# Ovis aries JEQ12_004607 EF-hand domain-containing protein [A0A6P7ERU1]

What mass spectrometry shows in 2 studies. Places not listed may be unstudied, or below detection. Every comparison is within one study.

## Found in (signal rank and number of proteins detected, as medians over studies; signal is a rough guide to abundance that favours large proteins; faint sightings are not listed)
- lymphatic muscle cells; #150 of 770 (1 study)

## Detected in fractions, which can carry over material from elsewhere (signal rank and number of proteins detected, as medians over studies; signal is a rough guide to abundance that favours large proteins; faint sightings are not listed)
- amniotic epithelial cells, culture medium; #400 of 2400 (1 study)
- amniotic epithelial cells, microvesicle-depleted culture medium; #550 of 2100 (1 study)